cnp-2 – Calcineurin-interacting protein 2 in Caenorhabditis elegans

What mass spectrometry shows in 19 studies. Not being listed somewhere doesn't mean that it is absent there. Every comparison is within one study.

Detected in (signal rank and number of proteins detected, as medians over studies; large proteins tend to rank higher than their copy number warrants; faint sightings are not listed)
young adult [#1400 of 5200 (2 studies, 1000 to 1800)]
whole animal [#1700 of 5000 (3 studies, 1300 to 2700)]
whole organism [#1700 of 4500 (5 studies, 860 to 2600)]
whole body [#2400 of 5200 (6 studies, 1800 to 3700)]
L4 larva [#3700 of 6000 (1 study)]

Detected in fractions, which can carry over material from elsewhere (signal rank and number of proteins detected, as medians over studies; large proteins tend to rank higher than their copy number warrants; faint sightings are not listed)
whole animal, insoluble fraction [#1100 of 3900 (1 study)]

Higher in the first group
200 µg/mL silica nanoparticles vs water mock control [whole 4-day-old adult Caenorhabditis elegans EG1285 unc-47p::GFP GABAergic reporter worms]: 2-fold (n=6)

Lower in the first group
day 5 vs day 1 of adulthood, wild type [whole adult C. elegans worms]: 1.7-fold (n=4)

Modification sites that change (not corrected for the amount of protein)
S678 phosphorylation (Q9U2D6): daf-15 knockdown vs control [L1 larvae of Caenorhabditis elegans]: 5.2-fold lower (n=10)